# pcaR Transcriptional regulator PcaR, Pseudomonas aeruginosa

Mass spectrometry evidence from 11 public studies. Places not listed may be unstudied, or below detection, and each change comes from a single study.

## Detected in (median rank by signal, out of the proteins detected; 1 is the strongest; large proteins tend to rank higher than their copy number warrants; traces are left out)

cultured cells (Pseudomonas aeruginosa with Pseudomonas phage phiKZ); #1100 of 2700 (1 study)
cultured cells (Pseudomonas aeruginosa with Pseudomonas phage WCHPA-P1); #1600 of 3400 (1 study)
cultured cells; #1900 of 3300 (9 studies, middle half 1500 to 2000)
intracellular in epithelial cells (Pseudomonas aeruginosa with Homo sapiens); #2700 of 4200 (1 study)